== A0A3Q7GB48 (Thioredoxin domain-containing protein), Solanum lycopersicum ==

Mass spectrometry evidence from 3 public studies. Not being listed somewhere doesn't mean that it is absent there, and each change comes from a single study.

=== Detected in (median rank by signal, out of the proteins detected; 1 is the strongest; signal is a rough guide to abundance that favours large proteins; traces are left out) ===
• stamen [no. 460 of 2100 (1 study)]
• leaf [no. 790 of 2100 (1 study)]

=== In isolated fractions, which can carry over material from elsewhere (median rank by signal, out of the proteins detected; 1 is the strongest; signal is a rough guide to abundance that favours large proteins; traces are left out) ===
• phloem exudate [no. 79 of 1900 (1 study)]